## SUN domain-containing protein (SUN1), Cavia porcellus

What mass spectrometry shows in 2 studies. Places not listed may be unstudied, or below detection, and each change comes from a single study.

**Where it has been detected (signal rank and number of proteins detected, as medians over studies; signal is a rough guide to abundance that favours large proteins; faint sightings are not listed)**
* choroid  rank 1900 of 6700 (1 study)
* sclera  rank 2600 of 6100 (1 study)
* retina  rank 3300 of 6600 (1 study)

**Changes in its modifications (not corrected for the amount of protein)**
* S48 phosphorylation (XP_005003795.1): aortic constriction plus isoproterenol heart failure vs sham control, in left ventricle free wall of guinea pig hearts: 1.5-fold lower (n=4)
* S48 phosphorylation (XP_005003795.1): SB p38 inhibitor treatment vs no inhibitor, both in aortic constriction plus isoproterenol heart failure, in left ventricle free wall of guinea pig hearts: 1.4-fold higher (n=4)